# Serine/arginine-rich splicing factor 5 (Srsf5), Mus musculus (entries 1 to 215 of 431)

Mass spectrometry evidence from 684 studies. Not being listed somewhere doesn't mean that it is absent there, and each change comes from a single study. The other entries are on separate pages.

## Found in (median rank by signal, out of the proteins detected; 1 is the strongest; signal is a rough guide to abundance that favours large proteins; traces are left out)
- γδT17 cells | no. 250 of 6100 (1 study)
- pancreatic cancer cells | no. 320 of 7100 (1 study)
- round spermatids | no. 320 of 6100 (2 studies, 300 to 360)
- KP-1 cells | no. 280 of 3600 (1 study)
- induced regulatory T cells | no. 300 of 3800 (1 study)
- forebrain excitatory neurons | no. 340 of 4700 (1 study)
- pluripotent stem cells | no. 420 of 7000 (1 study)
- intestinal crypts | no. 310 of 3800 (2 studies, 300 to 320)
- activated T cells | no. 290 of 2300 (1 study)
- hepatoma cells | no. 560 of 8600 (1 study)
- hematopoietic progenitor cells | no. 500 of 6600 (1 study)
- spinal cord macrophages | no. 570 of 8400 (1 study)
- tail tendon | no. 300 of 2300 (1 study)
- spermatocytes | no. 570 of 7000 (1 study)
- trachea | no. 250 of 1300 (1 study)
- Hoxb8 progenitor cells | no. 500 of 4800 (1 study)
- small cell lung cancer cells | no. 550 of 5700 (1 study)
- microglia | no. 550 of 5600 (10 studies, middle half 360 to 1100)
- immortalized bone marrow-derived macrophages | no. 480 of 4300 (4 studies, 280 to 760)
- neural retina | no. 590 of 6200 (2 studies, 530 to 650)
- mIMCD-3 cells | no. 540 of 5100 (2 studies, 380 to 690)
- CGR8 cells | no. 580 of 6000 (1 study)
- pre-B cells | no. 420 of 3000 (2 studies, 170 to 680)
- marginal zone B cells | no. 550 of 4900 (1 study)
- splenic marginal zone B cells | no. 550 of 4900 (1 study)
- lung endothelial cells | no. 240 of 900 (1 study)
- hippocampal neurons | no. 710 of 8000 (1 study)
- cerebral microvessels | no. 380 of 2300 (1 study)
- cortical GFP-negative cells | no. 510 of 3900 (2 studies, 470 to 540)
- Hepa 1-6 cells | no. 630 of 6100 (2 studies, 410 to 860)
- CD4+ T cells | no. 650 of 6100 (9 studies, middle half 440 to 990)
- Renca cells | no. 250 of 920 (1 study)
- inhibitory forebrain neurons | no. 510 of 3800 (1 study)
- IMG microglial cells | no. 740 of 7700 (2 studies, 560 to 910)
- peritoneal macrophages | no. 690 of 6800 (1 study)
- rod photoreceptors | no. 270 of 1100 (1 study)
- LSK hematopoietic stem and progenitor cells | no. 330 of 1500 (1 study)
- CD8+ T cells | no. 660 of 6100 (14 studies, middle half 550 to 860)
- splenic red pulp macrophages | no. 690 of 6400 (1 study)
- bone marrow inflammatory monocytes | no. 700 of 6700 (1 study)
- BMA3.1A7 cells | no. 650 of 5500 (1 study)
- skeletal muscle endothelial cells | no. 250 of 810 (1 study)
- heart endothelial cells | no. 250 of 820 (1 study)
- head | no. 690 of 5800 (1 study)
- cancer-associated fibroblasts | no. 700 of 5500 (1 study)
- T-cell blasts | no. 600 of 4100 (1 study)
- femur | no. 750 of 6200 (1 study)
- adipose tissue | no. 770 of 6500 (1 study)
- BV-2 cells | no. 750 of 6000 (5 studies, 430 to 1100)
- NSC-34 cells | no. 780 of 6300 (1 study)
- KPK cells | no. 590 of 3700 (1 study)
- pelvis | no. 800 of 6100 (1 study)
- bone marrow pro/pre-B cells | no. 670 of 4200 (1 study)
- J774A.1 cells | no. 800 of 5900 (1 study)
- primary neurons | no. 1000 of 9200 (1 study)
- blastocyst | no. 680 of 4300 (4 studies, 570 to 1100)
- neural stem cells | no. 620 of 3600 (4 studies, 300 to 840)
- posterior presomitic mesoderm | no. 900 of 7400 (1 study)
- liver-recruited macrophages | no. 720 of 4600 (1 study)
- cultured microglia | no. 890 of 7000 (1 study)
- T cells | no. 760 of 5100 (4 studies, 540 to 910)
- cone photoreceptors | no. 360 of 1100 (1 study)
- forebrain | no. 930 of 7600 (1 study)
- Neuro-2a cells | no. 900 of 6900 (3 studies, 270 to 900)
- astrocytes | no. 890 of 6800 (2 studies, 510 to 1300)
- fetal liver HSPCs | no. 660 of 3800 (1 study)
- N9 microglia | no. 860 of 6300 (1 study)
- spleen B cells | no. 830 of 5900 (2 studies, 810 to 850)
- RIL-175 cells | no. 480 of 1900 (1 study)
- spleen | no. 900 of 6600 (11 studies, middle half 620 to 1300)
- mammary tumor cells | no. 590 of 2700 (1 study)
- natural killer cells | no. 780 of 4600 (1 study)
- thymus | no. 1000 of 7900 (2 studies, 800 to 1300)
- NIH-3T3 cells | no. 770 of 4300 (9 studies, middle half 670 to 1100)
- skin fibroblasts | no. 870 of 5400 (1 study)
- intestine | no. 1000 of 7600 (3 studies, 360 to 1900)
- forearm bone | no. 950 of 6400 (1 study)
- somites | no. 1000 of 7500 (1 study)
- ovary | no. 990 of 6900 (2 studies, 580 to 1400)
- dentate gyrus granule cell layer | no. 730 of 3700 (1 study)
- embryonic stem cells | no. 840 of 4900 (25 studies, middle half 660 to 980)
- lung tumor-derived cells | no. 510 of 1800 (1 study)
- muscle stem cells | no. 920 of 5900 (2 studies, 860 to 980)
- lineage-negative bone marrow cells | no. 760 of 4000 (1 study)
- sublingual gland | no. 770 of 3900 (1 study)
- iKras PDAC cells | no. 890 of 5100 (1 study)
- leukemia stem cells | no. 970 of 6100 (2 studies, 820 to 1100)
- anterior presomitic mesoderm | no. 1100 of 7500 (1 study)
- spleen T cells | no. 730 of 3300 (1 study)
- AML12 cells | no. 780 of 3900 (2 studies, 570 to 1000)
- cardiac outflow tract | no. 1000 of 6200 (1 study)
- paw skin | no. 1100 of 6900 (2 studies, 960 to 1200)
- MEF cells | no. 910 of 5100 (1 study)
- Th2 cells | no. 1100 of 7200 (2 studies, 700 to 1500)
- Pfa1 embryonic fibroblasts | no. 560 of 1900 (1 study)
- B cells | no. 1000 of 6000 (3 studies, 540 to 2800)
- jejunum | no. 1100 of 6700 (2 studies, 590 to 1500)
- retina | no. 790 of 3800 (14 studies, middle half 630 to 970)
- spermatogonia | no. 990 of 5900 (2 studies, 520 to 1500)
- testis | no. 960 of 5500 (8 studies, middle half 700 to 1100)
- Paneth cells | no. 890 of 4600 (1 study)
- neuroblastoma tumor | no. 1200 of 8200 (2 studies, 950 to 1400)
- cytotoxic T cells | no. 1100 of 6600 (5 studies, 900 to 1300)
- pancreatic epithelial cells | no. 970 of 5400 (1 study)
- activated B cells | no. 1200 of 7800 (2 studies, 850 to 1500)
- bone marrow | no. 1100 of 6200 (3 studies, 950 to 1600)
- Paneth cells (Mus musculus with Salmonella enterica) | no. 920 of 4600 (1 study)
- activated splenocytes | no. 970 of 5000 (1 study)
- macrophages | no. 1000 of 5500 (2 studies, 950 to 1100)
- hematopoietic stem cells | no. 530 of 1500 (3 studies, 530 to 600)
- Ba/F3 cells | no. 980 of 4900 (3 studies, 810 to 1100)
- intestinal epithelial cells | no. 1200 of 7300 (1 study)
- embryonic cerebral cortex | no. 1100 of 6200 (2 studies, 790 to 1400)
- mast cells | no. 1100 of 6600 (1 study)
- lung tumor | no. 1000 of 5000 (2 studies, 980 to 1000)
- bone marrow monocytes | no. 920 of 4100 (1 study)
- kidney medullary cells | no. 940 of 4200 (1 study)
- cortical neurons (Mus musculus with West Nile virus) | no. 1000 of 4800 (1 study)
- MH22a cells | no. 1200 of 6300 (1 study)
- CLU177 cells | no. 950 of 4100 (1 study)
- kidney glomerulus | no. 1400 of 8800 (1 study)
- blood basophils | no. 900 of 3700 (1 study)
- glomerular endothelial cells | no. 950 of 4000 (1 study)
- EpH4 cells | no. 640 of 1800 (1 study)
- calvarial osteoblasts | no. 1100 of 4800 (1 study)
- immortalized macrophages | no. 890 of 3400 (2 studies, 600 to 1200)
- RAW264.7 cells | no. 1100 of 4900 (5 studies, 640 to 1100)
- colon epithelium (Mus musculus with Citrobacter rodentium) | no. 1200 of 6300 (1 study)
- MIN6 cells | no. 1200 of 5600 (2 studies, 880 to 1400)
- hippocampal CA pyramidal cell layer | no. 950 of 3800 (1 study)
- bone marrow-derived dendritic cells | no. 840 of 2900 (2 studies, 440 to 1200)
- C2C12 myoblasts | no. 650 of 1700 (1 study)
- Pfa1 cells | no. 1000 of 4100 (1 study)
- embryonic fibroblasts | no. 1100 of 4700 (25 studies, middle half 730 to 1300)
- blood progenitor cells | no. 1400 of 8300 (1 study)
- preosteoclasts | no. 1200 of 5600 (1 study)
- cortical neurons | no. 1100 of 5200 (8 studies, middle half 900 to 1400)
- activated CD4+ T cells | no. 1100 of 4600 (2 studies, 770 to 1400)
- C2C12 cells | no. 1300 of 6100 (2 studies, 970 to 1500)
- cortical astrocytes | no. 1300 of 6500 (1 study)
- LM3 cells | no. 1200 of 5800 (1 study)
- splenic CD4+ T cells | no. 670 of 1700 (1 study)
- intestinal organoids | no. 1100 of 4600 (3 studies, 860 to 1300)
- Hoxb8-derived neutrophils | no. 1000 of 3900 (1 study)
- RAW264.7 cells (Mus musculus with Streptococcus suis) | no. 870 of 2800 (1 study)
- cortical thymic epithelial cells | no. 890 of 2900 (1 study)
- olfactory bulb | no. 990 of 3600 (3 studies, 440 to 1700)
- nucleus pulposus | no. 1100 of 4300 (1 study)
- brainstem | no. 1200 of 5000 (2 studies, 770 to 1600)
- preMegE bone marrow progenitors | no. 1100 of 4200 (1 study)
- lung adenocarcinoma cells | no. 1200 of 5500 (1 study)
- fibroblasts | no. 1300 of 6400 (2 studies, 1300 to 1400)
- pancreatic cancer organoids | no. 1200 of 5100 (1 study)
- spinal cord stem cell cultures | no. 1200 of 4900 (1 study)
- gastruloids | no. 1200 of 5000 (1 study)
- MutuDC cells | no. 1400 of 6400 (1 study)
- naive CD8+ T cells | no. 1200 of 4700 (2 studies, 1100 to 1200)
- type II pneumocytes | no. 690 of 1600 (1 study)
- skeletal muscle | no. 1300 of 5600 (4 studies, 960 to 3200)
- AML cells | no. 1300 of 5600 (1 study)
- mesangial cells | no. 1000 of 3500 (1 study)
- frontal cortex | no. 1300 of 5400 (2 studies, 640 to 1900)
- submandibular gland | no. 1100 of 3900 (1 study)
- tenocytes | no. 1400 of 6200 (1 study)
- ileum | no. 1400 of 6100 (1 study)
- Y1 cells | no. 1000 of 3400 (1 study)
- cortico-hippocampal neurons | no. 1100 of 4000 (1 study)
- embryo | no. 1400 of 5700 (1 study)
- cortical cultures | no. 930 of 2700 (2 studies, 40 to 1800)
- skin | no. 930 of 2600 (4 studies, 690 to 1000)
- B16-F10 cells | no. 1600 of 7400 (1 study)
- preCFU-E bone marrow progenitors | no. 1200 of 4400 (1 study)
- bone marrow-derived macrophages | no. 1400 of 5600 (10 studies, middle half 1100 to 1600)
- cochlea | no. 720 of 1500 (1 study)
- primary myoblasts | no. 1300 of 5000 (2 studies, 960 to 1700)
- distal colon | no. 1500 of 6000 (1 study)
- cerebellum | no. 1400 of 5700 (8 studies, middle half 890 to 1500)
- morula | no. 1100 of 3300 (3 studies, 930 to 1800)
- cardiac endothelial cells | no. 880 of 2100 (1 study)
- dorsal root ganglion | no. 1800 of 8800 (2 studies, 1700 to 1900)
- alveolar type 2 cells | no. 1200 of 3700 (1 study)
- osteoclasts | no. 1100 of 3400 (1 study)
- liver sinusoidal endothelial cells | no. 1600 of 6500 (1 study)
- reprogrammed hepatocytes | no. 1200 of 3800 (1 study)
- hepatocellular carcinoma tumor | no. 650 of 1100 (1 study)
- NCU10K cells | no. 1200 of 3600 (1 study)
- colon crypt stem cells | no. 790 of 1600 (1 study)
- thoracic aorta | no. 1800 of 7900 (1 study)
- visceral adipose tissue | no. 1600 of 6300 (2 studies, 870 to 2300)
- TtT/GF cells | no. 880 of 2000 (1 study)
- stomach | no. 1800 of 7700 (3 studies, 1000 to 2900)
- proximal colon | no. 1600 of 5900 (1 study)
- neocortex | no. 1500 of 5100 (1 study)
- podocytes | no. 1500 of 5500 (2 studies, 1300 to 1800)
- liver endothelial cells | no. 1300 of 4100 (1 study)
- Th17 cells | no. 1400 of 4600 (2 studies, 1300 to 1600)
- E0771 cells | no. 1600 of 6000 (1 study)
- C2C12 myotubes | no. 1300 of 3700 (4 studies, 310 to 2000)
- neural progenitor cells | no. 1000 of 2400 (3 studies, 340 to 1100)
- gonadal white adipocytes | no. 1900 of 7600 (1 study)
- embryo head | no. 1900 of 7400 (1 study)
- pericytes | no. 1500 of 5000 (1 study)
- hepatocytes | no. 1500 of 4900 (4 studies, 860 to 2800)
- calvaria | no. 1500 of 4600 (1 study)
- lens | no. 1300 of 3200 (1 study)
- bone marrow-derived macrophages (Mus musculus with Mycobacterium avium) | no. 1000 of 2100 (1 study)
- large intestine | no. 1900 of 7300 (1 study)
- small intestine | no. 1700 of 6000 (2 studies, 1300 to 2200)
- pancreatic islets | no. 1700 of 5900 (5 studies, 810 to 2700)
- 8-cell embryo | no. 1400 of 3900 (2 studies)
- small intestine epithelium | no. 1500 of 4200 (2 studies, 1300 to 1700)
- granulosa cells | no. 1300 of 3200 (1 study)
- subcutaneous adipose tissue | no. 1800 of 6200 (2 studies, 1300 to 2300)
- colon absorptive progenitor cells | no. 940 of 1600 (1 study)
- 3T3-L1 adipocytes | no. 1300 of 3000 (1 study)